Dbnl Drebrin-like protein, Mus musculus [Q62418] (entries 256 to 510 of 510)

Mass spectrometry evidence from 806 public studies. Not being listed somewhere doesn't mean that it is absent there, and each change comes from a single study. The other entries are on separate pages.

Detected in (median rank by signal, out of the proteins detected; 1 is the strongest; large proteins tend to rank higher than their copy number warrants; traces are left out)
* ventral mesencephalon; #820 of 1500 (1 study)
* submandibular gland; #1300 of 3900 (1 study)
* embryonic stem cells; #1600 of 5000 (25 studies, middle half 1300 to 1700)
* muscle; #1300 of 3500 (2 studies, 830 to 1800)
* jejunum; #1600 of 5400 (3 studies, 930 to 1900)
* hepatocytes; #1600 of 5300 (4 studies, 470 to 2300)
* hepatoma cells; #2100 of 8600 (1 study)
* C2C12 myoblasts; #930 of 1700 (1 study)
* forebrain excitatory neurons; #1500 of 4700 (1 study)
* E0771 cells; #1800 of 6000 (1 study)
* granulosa cells; #1300 of 3200 (1 study)
* pancreatic ductal adenocarcinoma xenograft (Homo sapiens with Mus musculus); #1200 of 2800 (1 study)
* heart left ventricle; #1600 of 4600 (4 studies, 1100 to 2500)
* muscle stem cells; #1800 of 5900 (2 studies, 1700 to 1800)
* CGR8 cells; #1800 of 6000 (1 study)
* colon epithelium (Mus musculus with Citrobacter rodentium); #1800 of 6300 (1 study)
* suprachiasmatic nucleus; #890 of 1500 (1 study)
* retinal progenitor cells; #1600 of 4700 (1 study)
* testis; #1700 of 5500 (8 studies, middle half 1500 to 1900)
* mixed forebrain culture; #1300 of 3300 (1 study)
* 8-cell embryo; #1500 of 3900 (2 studies, 1300 to 1600)
* Y1 cells; #1400 of 3400 (1 study)
* skin; #1200 of 2600 (4 studies, 710 to 1700)
* LSK hematopoietic stem and progenitor cells; #940 of 1500 (1 study)
* subcutaneous adipose tissue; #1900 of 6200 (2 studies, 1400 to 2500)
* ML-1 cells; #2100 of 7000 (1 study)
* MIN6 cells; #1900 of 5600 (2 studies, 1600 to 2100)
* full-grown oocytes; #1400 of 3200 (2 studies, 1100 to 1700)
* kidney cortex; #1000 of 1700 (2 studies, 1000 to 1100)
* left ventricle; #1800 of 4800 (5 studies, 1300 to 2300)
* colon epithelial cells; #1800 of 4700 (5 studies, 850 to 2000)
* pulmonary artery smooth muscle cells; #1200 of 2200 (1 study)
* KP-1 cells; #1600 of 3600 (1 study)
* hippocampal slice culture; #1100 of 1800 (1 study)
* late 2-cell embryo; #1900 of 5200 (2 studies, 1300 to 2500)
* hippocampal graft (Homo sapiens with Mus musculus); #2300 of 7600 (1 study)
* late 1-cell embryo; #1900 of 5200 (2 studies, 1300 to 2500)
* right ventricle; #1900 of 4900 (3 studies, 1800 to 2400)
* lung tumor-derived cells; #1100 of 1800 (1 study)
* primary myoblasts; #1900 of 5000 (2 studies, 1800 to 2000)
* embryo; #2000 of 5400 (2 studies, 1500 to 2500)
* prostate; #1500 of 3100 (2 studies, 1500 to 1600)
* small intestine epithelium; #1800 of 4200 (2 studies, 1700 to 1900)
* mini-oocytes; #2200 of 6000 (1 study)
* aortic root; #1400 of 2400 (1 study)
* MII oocytes; #2000 of 5200 (2 studies, 1300 to 2800)
* right atrium; #2100 of 5500 (2 studies, 1800 to 2300)
* CLU177 cells; #1800 of 4100 (1 study)
* heart; #1800 of 4000 (26 studies, middle half 1400 to 1900)
* pancreas; #2400 of 7400 (2 studies, 2200 to 2700)
* kidney (Mus musculus with Mouse kidney parvovirus); #1300 of 2100 (1 study)
* skeletal muscle; #1700 of 3800 (7 studies, 190 to 2700)
* soleus muscle; #2000 of 4500 (6 studies, 950 to 3500)
* circle of Willis; #1900 of 4000 (1 study)
* tail tendon; #1400 of 2300 (1 study)
* LLC cells; #2300 of 5500 (1 study)
* saliva; #1600 of 2700 (1 study)
* colon (Mus musculus with Citrobacter rodentium); #2100 of 4700 (1 study)
* left atrium; #2300 of 5300 (2 studies, 1900 to 2700)
* brown adipose tissue; #2300 of 5300 (6 studies, 2000 to 3300)
* sperm; #2200 of 4600 (2 studies, 1600 to 2700)
* lymph node fibroblastic reticular cells; #1700 of 2800 (1 study)
* blood plasma; #1600 of 2400 (1 study)
* gastric epithelial cells; #2400 of 4400 (1 study)
* fetal liver HSPCs; #2300 of 3800 (1 study)
* adipose tissue; #3300 of 6500 (1 study)
* mammary xenograft tumor (Homo sapiens with Mus musculus); #4400 of 8300 (1 study)

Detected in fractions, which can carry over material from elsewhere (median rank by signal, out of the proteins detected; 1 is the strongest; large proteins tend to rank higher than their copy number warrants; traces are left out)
* T-cell blasts, exosomes; #65 of 3100 (1 study)
* T-cell blasts, T-cell immunological synaptosomes; #90 of 3300 (1 study)
* bone marrow neutrophils, neutrophil extracellular traps; #280 of 4600 (1 study)
* bone marrow, cytoplasm; #420 of 7300 (1 study)
* cytotoxic T cells, culture medium; #170 of 1000 (1 study)
* MH-S cells, extracellular vesicles; #380 of 4300 (1 study)
* dental epithelium, nucleus; #270 of 2000 (1 study)
* cortical neuron neurites, neurites; #410 of 4500 (1 study)
* brain, peptide fraction (molecular weight cut-off filtrate); #150 of 630 (1 study)
* bone marrow neutrophils, neutrophil extracellular traps (Mus musculus with SFTS virus); #410 of 4200 (1 study)
* C2C12 cells, cytoplasm; #670 of 6900 (1 study)
* iKras PDAC cells, OOPS organic phase; #420 of 2600 (1 study)
* cortical neuron soma, soma; #630 of 5800 (1 study)
* bone marrow-derived dendritic cells, phagosomes; #430 of 2300 (1 study)
* brain, synaptoneurosomes; #600 of 4300 (1 study)
* cytotoxic T cells, extracellular vesicles; #380 of 1500 (1 study)
* liver, mitochondria; #440 of 2000 (1 study)
* hippocampus, cytosol; #880 of 7800 (1 study)
* MC38 cells, culture medium; #420 of 1800 (1 study)
* hippocampus, FACS-sorted mossy fiber synaptosomes; #500 of 2400 (1 study)
* astrocytes, culture medium; #630 of 3400 (1 study)
* iKras PDAC cells, RNA-bound proteins (OOPS interface); #560 of 2600 (1 study)
* brain microvessels, microvascular fragments; #1000 of 9100 (1 study)
* cerebral cortex, cytosol; #1000 of 8200 (1 study)
* cerebral cortex, synaptic fraction; #460 of 1700 (1 study)
* brain, synaptic vesicles; #650 of 3100 (1 study)
* cerebellum, synaptic membranes; #640 of 3000 (1 study)
* lung, soluble fraction; #520 of 1900 (1 study)
* kidney, nuclear extract; #1000 of 7200 (1 study)
* brain, mitochondria; #680 of 3100 (1 study)
* hepatic stellate cells, cytosol; #700 of 3100 (1 study)
* frontal cortex, synaptosomes; #690 of 3000 (1 study)
* lung, nuclear extract; #1100 of 7400 (1 study)
* hippocampus, synaptic membranes; #700 of 2900 (1 study)
* cerebral cortex, synaptosomes; #1100 of 6400 (2 studies, 720 to 1400)
* mesothelial cells, cytosol; #880 of 4200 (1 study)
* small intestinal epithelial cells, cytosol; #980 of 4900 (1 study)
* hippocampus, synaptosomes; #980 of 4900 (4 studies, 560 to 1300)
* cerebral cortex, synaptoneurosomes; #1300 of 8600 (1 study)
* pancreatic cancer cells, culture medium; #760 of 2800 (1 study)
* induced regulatory T cells, cell surface; #700 of 2400 (1 study)
* gonadal white adipocytes, culture medium; #1200 of 6900 (1 study)
* embryonic stem cells, nucleus; #1200 of 6700 (1 study)
* liver, post-nuclear supernatant; #910 of 3800 (1 study)
* bone marrow, membranes; #1400 of 8500 (1 study)
* brain and spinal cord, myelin; #1000 of 4400 (1 study)
* cancer-associated fibroblasts, culture medium; #920 of 3400 (1 study)
* synaptosomes; #870 of 3000 (1 study)
* embryonic stem cells, cytosol; #930 of 3300 (1 study)
* stem cells, chromatin; #1100 of 4300 (1 study)
* primary myoblasts, cytoplasm; #1000 of 3800 (1 study)
* striatum, synaptosomes; #1500 of 7800 (1 study)
* pancreas, soluble fraction; #1200 of 4000 (1 study)
* brain, membranes; #1300 of 4600 (1 study)
* inferior colliculus, synaptosome-enriched P2 fraction; #1300 of 4700 (1 study)
* liver, nuclear extract; #1700 of 6500 (1 study)
* liver, cytoplasm; #1800 of 6600 (1 study)
* C2C12 cells, nucleus; #1700 of 5800 (1 study)
* small intestinal epithelial cells, membranes; #1900 of 6400 (1 study)

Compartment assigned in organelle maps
* cytosol; RAW264.7 cells
* actin-binding proteins; cortical neurons
* cytoplasm; liver

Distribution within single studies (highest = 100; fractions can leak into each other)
* brain 100, kidney 54, liver 43
* spleen 100, thymus 53, lung 45
* blastocyst 100, morula 54, 8-cell embryo 46, MII oocytes 45, down to late 2-cell embryo 41
* brain 100, kidney 50, liver 40
* brain 100, spleen 85, kidney 84, liver 76, down to skeletal muscle 40
* paw skin 100, sciatic nerve 79, dorsal spinal cord 71, dorsal root ganglion 42
* fractions of neural stem cells: cytosol 100, whole 44, nucleus 8
* fractions of 4T1 cells: large extracellular vesicles 100, blebbisomes 89, 2800 g pellet 52, small extracellular vesicles 49, down to motile vesicles 41

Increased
* blastocyst vs full-grown oocyte — blastocysts from C57BL/6J female x PWK/PhJ male mice, cultured in vitro from 8-cell embryos vs full-grown oocytes of C57BL/6J female mice — 1.9-fold (n=2)
* 72 h vs 0 h — mouse embryonic stem cell-derived gastruloids — 1.6-fold (n=3)
* 96 h vs 0 h — mouse embryonic stem cell-derived gastruloids — 1.7-fold (n=3)
* cardiac-specific Cox10 knockout vs wild type — heart of young mice — 1.5-fold (n=5)
* Barth syndrome model vs wild type, both given solvent — heart tissue of mice — 3.5-fold (n=3)
* day 4 neutrophils vs day 0 progenitors, control cells — neutrophils differentiated from mouse Hoxb8 cells for 4 days vs mouse Hoxb8 cell-derived progenitors, before differentiation — 3.3-fold (n=3)
* unilateral ureteral obstruction vs sham operation — kidney of adult mice — 1.6-fold (n=5)
* postnatal day 1 vs embryonic day 15.5, wild type — whole lenses of postnatal day 1 C57BL/6J mice vs whole lenses of embryonic day 15.5 C57BL/6J mice — 1.4-fold (n=3)
* Apc/Smad4 intestinal cancer cachexia vs wild-type littermates, females — liver of C57BL/6N-background mice — 1.4-fold (n=2)
* Apc/Smad4 intestinal cancer cachexia vs wild-type littermates, males — liver of C57BL/6N-background mice — 1.3-fold (n=2)
* MYC-driven hepatocellular carcinoma (MYC on) vs normal liver (MYC off) — liver of LAP-tTA/tetO-MYC mice — 2.4-fold (n=9)
* hepatocyte Tsc1 knockout with RagA GTP vs wild type — livers of adult female mice after 24 h fasting — 1.5-fold (n=4)
* hepatocyte-specific Atg7 knockout vs control — cytoplasmic fraction of livers from 3-month-old C57BL/6 mice — 1.8-fold
* Neisseria OMVs (50 µg/mL, 24 h) vs PBS — mouse macrophages in culture — 1.6-fold (n=3)
* monocytic MDSC vs TAM — purified monocytic myeloid-derived suppressor cells differentiated ex vivo from bone marrow of C57BL/6 mice vs ex vivo differentiated bone marrow-derived myeloid cells of C57BL/6 mice cultured in B16F0-MCSF conditioned medium — 2.5-fold (n=3)
* rd10 retinal degeneration vs wild type — retinas of young adult C57BL/6J mice raised in the dark until P28 then in cyclic light — 1.5-fold (n=6)
* chronic hypoxia vs standard chow diet (normoxia) — right ventricle of adult mice — 1.5-fold (n=4)
* p300/CBP double knockout (day 5) vs wild type — tibialis anterior skeletal muscle of adult mice — 1.8-fold (n=3)
* 4 weeks vs 1 week of age — spleen of C57BL/6J mice — 1.9-fold (n=10)
* smooth muscle-specific LRP1 knockout vs wild type — superior mesenteric artery of 14-week-old mice — 2.9-fold (n=4)

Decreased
* LPS + IL-4 stimulation vs naive — primary B cells from mouse lymph nodes, activated in culture — 1.5-fold (n=3)
* activated vs naive — primary B cells from mouse lymph nodes — 2.5-fold (n=3)
* LPS and IL-4 (24 h) vs naive — CD19+ B cells sorted from lymph nodes of adult C57BL/6 mice — 1.7-fold (n=3)
* anti-CD40 + IL-4 (40 h) vs naive — B cells purified from lymph nodes of adult C57BL/6 mice — 1.8-fold (n=3)
* anti-IgM (40 h) vs naive — B cells purified from lymph nodes of adult C57BL/6 mice — 2.5-fold (n=3)
* anti-IgM + anti-CD40 (40 h) vs naive — B cells purified from lymph nodes of adult C57BL/6 mice — 2.6-fold (n=3)
* anti-IgM + anti-CD40 + IL-4 (40 h) vs naive — B cells purified from lymph nodes of adult C57BL/6 mice — 2.5-fold (n=3)
* anti-IgM + IL-4 (40 h) vs naive — B cells purified from lymph nodes of adult C57BL/6 mice — 2-fold (n=3)
* leukemia with homozygous mutant IL7R vs control pro/pre-B cells — sorted CD45-intermediate B220-intermediate IgM-negative pro- and pre-B cell precursors from bone marrow of mice — 1.8-fold (n=3)
* 3 months vs 1 month old, wild type — crude synaptic vesicle fraction from brains of mice — 1.6-fold (n=3)
* DSS colitis day 80 vs healthy — decellularized extracellular matrix of colon from mice — 1.6-fold (n=5)
* wild-type C. rodentium-attached cells (6 dpi) vs uninfected — EpCAM+ colonic epithelial cells sorted from distal colon of C57BL/6 mice — 1.5-fold (n=3)
* CRM12 C. rodentium-attached cells (6 dpi) vs uninfected — EpCAM+ colonic epithelial cells sorted from distal colon of C57BL/6 mice — 1.7-fold (n=3)
* CYLD-deficient vs wild-type, day 3 of reprogramming — mouse embryonic fibroblasts and early iPSC colonies during reprogramming with Yamanaka factors — 2.1-fold (n=3)
* CYLD-deficient vs wild-type, day 4 of reprogramming — mouse embryonic fibroblasts and early iPSC colonies during reprogramming with Yamanaka factors — 2.4-fold (n=3)
* Kras G12D induction (doxycycline 24 h) vs uninduced — RNA-crosslinked protein interface fraction (OOPS) of mouse iKras pancreatic ductal adenocarcinoma cells — 1.5-fold (n=6)
* K6W-Ub transgenic vs wild type, at postnatal day 1 — whole lenses of postnatal day 1 C57BL/6J mice — 1.5-fold (n=3)
* DEN-induced tumor vs saline-treated liver — mitochondria isolated from liver of adult C3H/HeJ mice — 4.5-fold (n=8)
* DEN-induced tumor vs nontumor tissue of DEN-treated mice — mitochondria isolated from liver of adult C3H/HeJ mice — 2.6-fold (n=9)
* osmotic stress (sucrose 450 mosm/L, 24 h) vs control medium, both mock transfected — mouse embryonic fibroblast (MEF) cells — 1.7-fold (n=5)
* osmotic stress (sucrose 450 mosm/L, 24 h) vs control medium, both Bpgm knockdown — mouse embryonic fibroblast (MEF) cells — 1.7-fold (n=5)
* APP NL-G-F knock-in vs wild type, 12 months old — CD11b-positive microglia isolated from cerebrum of mice — 1.5-fold (n=3)
* 24 h 2D culture of primary hepatocytes vs whole liver — primary hepatocytes isolated from liver of adult male C57BL/6NTac mice and 2D-cultured vs liver of adult male C57BL/6NTac mice — 2.9-fold (n=8)
* Mfn2 knockout vs control, at 8 weeks — YFP-high sorted Purkinje neurons of mice — 1.6-fold (n=3)
* zygotene vs leptotene spermatocytes — sorted male germ cells from mouse testis — 1.5-fold (n=3)
* R6/2 vs non-carrier, both with astrocyte-targeted ZFP — striatum of mice — 1.6-fold (n=3)
* glutamatergic neuron-specific Fbxo7 knockout vs wild type — synaptic membrane fraction from striatum of mice — 2.6-fold (n=3)

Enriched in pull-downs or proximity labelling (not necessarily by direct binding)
* TH-Cre;Rosa26-TurboID biotinylated-protein pull-down vs wild-type without TurboID — streptavidin pull-downs from brainstem of adult mice — 3.7-fold (n=3)
* R3 peptide pull-down vs A3 control peptide pull-down — pull-downs with biotinylated peptides from sciatic nerve axoplasm of mice — quantified only in R3 peptide (n=3)
* APEX2 labeling vs APEX2-negative control — streptavidin pull-downs from striatum of adult mice with APEX2 expressed in dopaminergic neurons — 8.3-fold (n=4)

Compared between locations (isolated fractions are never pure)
* MoVes vs large EVs — extracellular vesicles from mouse 4T1 breast cancer cells — 2.6-fold lower (n=3)
* GFP-positive interneurons vs GFP-negative cells, both from sham mice — Mus musculus — 2.2-fold lower (n=6)
* GFP-positive interneurons vs GFP-negative cells, both sham — Mus musculus — 1.5-fold lower (n=6)
* distal vs proximal colon epithelium — Mus musculus — 1.6-fold lower (n=4)
* dorsal spinal cord vs dorsal root ganglia — Mus musculus — 1.7-fold higher (n=6)
* kidney vs brain — Mus musculus — 1.9-fold lower (n=2)
* kidney vs brain — Mus musculus — 2-fold lower (n=2)
* kidney vs liver, ZT4 — Mus musculus nuclear extract — 2.2-fold higher (n=3)
* kidney vs liver, ZT7 — Mus musculus nuclear extract — 2.7-fold higher (n=3)
* abscess vs cortex, 4 days post infection — Mus musculus — 3.7-fold higher (n=3)
* liver vs brain — Mus musculus — 2.3-fold lower (n=2)
* liver vs brain — Mus musculus — 2.5-fold lower (n=2)
* lung vs liver, ZT7 — Mus musculus nuclear extract — 2.3-fold higher (n=3)
* nucleus vs whole cell input — mouse neural stem cells — 5.3-fold lower (n=4)
* nucleus vs cytosol — mouse neural stem cells — 12-fold lower (n=4)
* sorted mast cells vs total peritoneal exudate cells — Mus musculus — 2-fold lower (n=6)
* outer nuclear layer vs photoreceptor segments, in control mice — Mus musculus — 2.4-fold higher (n=6)
* TIS vs parental cell lysate — Mus musculus T-cell blasts — 3-fold higher (n=3)
* exosomes vs parental cell lysate — Mus musculus T-cell blasts — 5.4-fold higher (n=3)
* TIS vs parental cell lysate — Mus musculus T-cell blasts — 13-fold higher (n=3)
* thymus vs spleen — Mus musculus — 2.1-fold lower (n=3)

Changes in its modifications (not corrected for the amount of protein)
* S274 phosphorylation (UID21202): 0.1 Gy X-rays vs unirradiated, 5 min after irradiation — mouse IB10 embryonic stem cells — 2.4-fold lower (n=6)
* S274 phosphorylation (UID21202): 1 Gy X-rays vs unirradiated, 5 min after irradiation — mouse IB10 embryonic stem cells — 5.3-fold lower (n=6)
* S274 phosphorylation (UID21202): 0.1 Gy X-rays vs unirradiated, 0.5 h after irradiation — mouse IB10 embryonic stem cells — 2.1-fold lower (n=6)
* S274 phosphorylation (UID21202): 1 Gy X-rays vs unirradiated, 0.5 h after irradiation — mouse IB10 embryonic stem cells — 1.9-fold lower (n=6); this study has 2 more such comparisons
* S277 phosphorylation (Q62418): dexamethasone vs untreated, both insulin-stimulated — mouse 3T3-L1 adipocytes differentiated in culture — 3.3-fold higher (n=4)
* S277 phosphorylation (Q62418): TNF vs untreated, both insulin-stimulated — mouse 3T3-L1 adipocytes differentiated in culture — 1.7-fold higher (n=4)
* S277 phosphorylation (Q62418): dexamethasone vs untreated, both unstimulated — mouse 3T3-L1 adipocytes differentiated in culture — 3-fold higher (n=4)
* S277 phosphorylation (Q62418): JAK2 V617F vs wild-type JAK2, both untreated — mouse Ba/F3 pro-B cells expressing JAK2 — 2.5-fold higher (n=4)
* S277 phosphorylation (Q62418): EPO vs untreated, wild-type JAK2 — mouse Ba/F3 pro-B cells expressing JAK2 — 5.1-fold higher (n=4)
* S277 phosphorylation (Q62418): MEK inhibitor vs DMSO — mouse Ba/F3 pro-B cells expressing JAK2 V617F — 2-fold lower (n=4)
* S277 phosphorylation (Q62418): 4OHT induction of cRAF-ErT2 (2 h) vs non-induced, both with DMSO — Erk1-knockout, Erk2-null mouse embryonic stem cells expressing analogue-sensitive Erk2 Q103A and inducible cRAF-ErT2 — 1.6-fold higher (n=3)
* S277 phosphorylation (Q62418): Fgfr2 lacking exon 18 overexpression vs GFP — mouse NMuMG mammary epithelial cells stably expressing the indicated construct — 2.8-fold higher (n=4)
* S277 phosphorylation (Q62418): Fgfr2 lacking exon 18 vs full-length Fgfr2 — mouse NMuMG mammary epithelial cells stably expressing the indicated construct — 1.8-fold higher (n=4)
* S280 phosphorylation (Q62418): JAK2 V617F vs wild-type JAK2, both untreated — mouse Ba/F3 pro-B cells expressing JAK2 — quantified only in WT untreated (n=4)
* S280 phosphorylation (Q62418): EPO vs untreated, wild-type JAK2 — mouse Ba/F3 pro-B cells expressing JAK2 — 2.3-fold higher (n=4)
* S280 phosphorylation (Q62418): MEK inhibitor vs DMSO — mouse Ba/F3 pro-B cells expressing JAK2 V617F — quantified only in DMSO (n=4)
* S280 phosphorylation (Q62418): 4OHT induction of cRAF-ErT2 (2 h) vs non-induced, both with DMSO — Erk1-knockout, Erk2-null mouse embryonic stem cells expressing analogue-sensitive Erk2 Q103A and inducible cRAF-ErT2 — 1.6-fold higher (n=3)
* S291 phosphorylation (Q62418): insulin stimulation vs no insulin, both untreated — 3T3-L1 adipocytes differentiated in culture from fibroblasts — 3-fold higher (n=4)
* S291 phosphorylation (Q62418): insulin (100 nM, 10 min) vs no insulin, in control cells — mouse 3T3-L1 adipocytes differentiated in culture — 4.2-fold higher (n=6)
* S291 phosphorylation (Q62418): insulin (100 nM, 10 min) vs no insulin, in dexamethasone-treated cells — mouse 3T3-L1 adipocytes differentiated in culture — 8.9-fold higher (n=4)
* S291 phosphorylation (Q62418): insulin (100 nM, 10 min) vs no insulin, in TNF-treated cells — mouse 3T3-L1 adipocytes differentiated in culture — 2.8-fold higher (n=4)
* S291 phosphorylation (Q62418): insulin (100 nM, 10 min) vs no insulin, in MPQ-treated cells — mouse 3T3-L1 adipocytes differentiated in culture — 4.6-fold higher (n=4); this study has 2 more such comparisons
* S291 phosphorylation (Q62418): JAK2 V617F vs wild-type JAK2, both untreated — mouse Ba/F3 pro-B cells expressing JAK2 — 1.8-fold lower (n=4)
* S291 phosphorylation (Q62418): EPO vs untreated, wild-type JAK2 — mouse Ba/F3 pro-B cells expressing JAK2 — 3.3-fold higher (n=4)
* S291 phosphorylation (Q62418): ruxolitinib and EPO vs EPO alone, wild-type JAK2 — mouse Ba/F3 pro-B cells expressing JAK2 — quantified only in WT EPO (n=4)
* S291 phosphorylation (Q62418): HBSS starvation (1 h) vs fed DMEM, in ULK1-re-expressing cells — ULK1/ULK2 double knockout mouse embryonic fibroblasts — 1.6-fold lower (n=5)
* S291 phosphorylation (Q62418): 4OHT induction of cRAF-ErT2 (2 h) vs non-induced, both with DMSO — Erk1-knockout, Erk2-null mouse embryonic stem cells expressing analogue-sensitive Erk2 Q103A and inducible cRAF-ErT2 — 4.4-fold higher (n=3)
* S291 phosphorylation (Q62418): high KCl (56 mM, 5 min) vs low KCl (5.6 mM, 5 min) — cultured hippocampal neurons from mouse embryos (DIV21) — 2.2-fold lower (n=4)
* S291 phosphorylation (Q62418): 32 °C vs 37 °C, both in 350 mOsm/l medium — quiescent primary lung fibroblasts from mice, grown to confluence in culture — 1.8-fold lower (n=2)
* S291 phosphorylation (Q62418): day 3 vs day 1 after plating, Erk1 R84H — mouse NIH3T3 cell clones stably expressing human Erk1 — 3.6-fold lower (n=3)
* S291 phosphorylation (Q62418): day 3 vs day 1 after plating, Erk1 R84S — mouse NIH3T3 cell clones stably expressing human Erk1 — 2.4-fold lower (n=3)
* S291 phosphorylation (Q62418): BVD-523 vs no inhibitor, Erk1 R84S, day 3 — mouse NIH3T3 cell clones stably expressing human Erk1 — 1.8-fold lower (n=3)
* T296 phosphorylation (UID61590): 1 Gy X-rays vs unirradiated, 5 min after irradiation — mouse IB10 embryonic stem cells — 3.9-fold lower (n=6)
* T296 phosphorylation (UID61590): 0.1 Gy X-rays vs unirradiated, 0.5 h after irradiation — mouse IB10 embryonic stem cells — 2-fold lower (n=6)
* T299 phosphorylation (Q62418): insulin (100 nM, 10 min) vs no insulin, in dexamethasone-treated cells — mouse 3T3-L1 adipocytes differentiated in culture — 1.7-fold lower (n=4)
* T299 phosphorylation (Q62418): dexamethasone vs untreated, both insulin-stimulated — mouse 3T3-L1 adipocytes differentiated in culture — 3.3-fold higher (n=4)
* T299 phosphorylation (Q62418): TNF vs untreated, both insulin-stimulated — mouse 3T3-L1 adipocytes differentiated in culture — 1.9-fold higher (n=4)
* T299 phosphorylation (Q62418): dexamethasone vs untreated, both unstimulated — mouse 3T3-L1 adipocytes differentiated in culture — 4.3-fold higher (n=4)
* T299 phosphorylation (Q62418): TNF vs untreated, both unstimulated — mouse 3T3-L1 adipocytes differentiated in culture — 1.9-fold higher (n=4)
* T299 phosphorylation (Q62418): quizartinib (24 h) vs untreated — mouse Ba/F3 cells expressing FLT3-ITD with the insertion in the juxtamembrane domain — 1.9-fold higher (n=4)
* T299 phosphorylation (Q62418): 32 °C vs 37 °C, both in 350 mOsm/l medium — quiescent primary lung fibroblasts from mice, grown to confluence in culture — 1.7-fold lower (n=2)
* T299 phosphorylation (Q62418): day 3 vs day 1 after plating, Erk1 R84H — mouse NIH3T3 cell clones stably expressing human Erk1 — 6.8-fold lower (n=3)
* T299 phosphorylation (Q62418): BVD-523 vs no inhibitor, wild-type Erk1, day 3 — mouse NIH3T3 cell clones stably expressing human Erk1 — 6.2-fold lower (n=3)
* T299 phosphorylation (Q62418): BVD-523 vs no inhibitor, Erk1 R84S, day 3 — mouse NIH3T3 cell clones stably expressing human Erk1 — 5.7-fold lower (n=3)
* T299 phosphorylation (Q62418): Fgfr2 lacking exon 18 overexpression vs GFP — mouse NMuMG mammary epithelial cells stably expressing the indicated construct — 2.7-fold higher (n=4)
* T299 phosphorylation (Q62418): Fgfr2 lacking exon 18 vs full-length Fgfr2 — mouse NMuMG mammary epithelial cells stably expressing the indicated construct — 1.7-fold higher (n=4)
* Y140 phosphotyrosine (Q62418): Fgfr2 lacking exon 18 vs full-length Fgfr2 — mouse NMuMG mammary epithelial cells stably expressing the indicated construct — 2.2-fold higher (n=3)